**Metabolites in untreated Plasmodium falciparum 3D7 trophozoite-infected red blood cells**

Red blood cells infected with trophozoite-stage Plasmodium falciparum of the 3D7 strain were enriched magnetically and extracted in cold methanol. Polar metabolites were then measured by targeted reversed-phase LC-MS in negative ion mode. These untreated cells served as the no-drug reference in a study of the antimalarial candidate ZY19489.

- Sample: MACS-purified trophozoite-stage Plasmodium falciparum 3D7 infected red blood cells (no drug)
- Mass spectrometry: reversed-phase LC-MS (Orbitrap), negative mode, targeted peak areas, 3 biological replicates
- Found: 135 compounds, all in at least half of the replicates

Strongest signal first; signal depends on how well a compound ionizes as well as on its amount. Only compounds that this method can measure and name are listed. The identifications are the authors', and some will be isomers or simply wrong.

- Glutamic acid
- dGTP or ATP
- Lactic acid
- 3-Phosphoglyceric acid
- Malic acid
- UTP
- Aspartic acid
- Glutathione disulfide
- NAD+
- Cytidine
- Hexose
- 2-Oxoglutaric acid
- Leucine
- GTP
- Glutathione
- Glutamine
- Citric acid or Isocitric acid
- Glycerol 3-phosphate
- Isoleucine
- CTP
- Phenylalanine
- Hexose phosphate
- UDP-glucose
- dGDP or ADP
- Gluconic acid
- Hypoxanthine
- Fructose 1,6-bisphosphate
- Tyrosine
- Phosphoenolpyruvic acid
- Sedoheptulose 1-phosphate or Sedoheptulose 7-phosphate
- CDP-ethanolamine
- Proline
- Valine
- UDP-N-acetylglucosamine
- IMP
- 6-Phosphogluconic acid
- 4-Phosphopantothenic acid
- Methionine
- NADP+
- dTTP
- NADPH
- dGMP or AMP
- N-Carbamoylaspartic acid
- Pro-Asp
- Asparagine
- UMP
- GABA
- Tryptophan
- Nicotinic acid mononucleotide
- Maleic acid
- UDP
- dATP
- PRPP
- XMP
- Gluconolactone
- Glucose 1-phosphate
- GMP
- Decanoyl-CoA
- dCTP
- Phosphoserine
- Hydroxyproline or Aminolevulinic acid
- Ribose 5-phosphate
- Arginine
- Threonine or Homoserine
- CMP
- Ribose phosphate
- NMN
- UDP-glucuronic acid
- 2-Dehydrogluconic acid
- GDP
- Pyrophosphate
- Glyceraldehyde 3-phosphate
- Histidine
- Serine
- S-Adenosylhomocysteine
- Folic acid
- Aconitic acid
- N-Acetylalanine
- CDP
- Acetyl-CoA
- Fumaric acid
- Pro-Glu
- 4-Pyridoxic acid
- NADH
- ADP-glucose
- Sedoheptulose 1,7-bisphosphate
- N-Acetylglutamic acid
- Lysine
- FAD
- Pro-Glu-Glu
- Asp-Leu-His
- Geranyl pyrophosphate
- Asp-Leu-Ser
- Nicotinic acid
- Dihydroorotic acid
- Thiamine
- dTDP
- Ornithine
- Val-Asp
- Guanine
- Ribulose 5-phosphate
- dCMP
- Pro-Val-Asn-Phe
- N-Acetylglucosamine 1-phosphate or N-Acetylglucosamine 6-phosphate
- Leu-Asp
- Thiamine pyrophosphate
- N-Acetylaspartic acid
- Octulose bisphosphate
- His-Val-Asp-Asp
- Ser-Asp
- Myristoyl-CoA
- Erythrose 4-phosphate
- Pro-Glu-Glu-Lys
- Octulose phosphate
- CoA
- dCDP
- IDP
- CDP-choline
- cCMP
- Succinyl-CoA or Methylmalonyl-CoA
- Argininosuccinic acid
- Ile-Asp-Ser
- Xanthosine
- Ser-Asp-Leu
- Cystine
- Riboflavin
- Val-Asp-Pro-Val-Asn-Phe
- 4-Phosphopantetheine
- dTMP
- Creatine
- dAMP
- FMN
- dUMP
- Indole
- cGMP

Glutamate, ATP (not resolved from dGTP) and lactate lead the list, and glycolytic intermediates such as 3-phosphoglycerate and fructose 1,6-bisphosphate rank high, as expected for a parasite that depends on glycolysis. The extract contains both host red cell and parasite metabolites. Short peptides such as Pro-Asp and Pro-Glu are thought to come from hemoglobin digestion in the parasite food vacuole.